Retinal sphingolipids in wild-type mice on a serine/glycine-depleted versus control diet

Adult male wild-type C57BL/6J mice were fed either a defined control amino acid diet or one lacking serine and glycine, and their retinas were profiled with a targeted sphingolipid panel. Serine is the normal substrate of serine palmitoyltransferase, the first enzyme of sphingolipid synthesis. When serine is scarce, the enzyme uses alanine more often and produces 1-deoxysphingolipids, which cannot be converted to complex sphingolipids or degraded by the usual route.

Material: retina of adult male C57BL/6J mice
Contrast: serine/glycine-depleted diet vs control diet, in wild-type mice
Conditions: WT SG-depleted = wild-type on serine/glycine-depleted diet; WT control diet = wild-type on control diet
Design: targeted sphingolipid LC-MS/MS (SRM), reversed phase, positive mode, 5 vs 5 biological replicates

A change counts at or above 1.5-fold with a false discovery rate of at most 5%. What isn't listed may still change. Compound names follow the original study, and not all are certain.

Of 35 compounds tested, 3 were higher and none lower in “WT SG-depleted” than in “WT control diet”.

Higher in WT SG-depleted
Cer 18:0;O/18:0 | 2.8x, 5/5 agree
Cer 18:0;O/20:0 | 2.7x, 5/5 agree
Cer 18:0;O/22:0 | 2x, 5/5 agree

The three species that rise are all 1-deoxydihydroceramides, written Cer 18:0;O with 18:0, 20:0 or 22:0 acyl chains. This is the expected signature of serine palmitoyltransferase using alanine.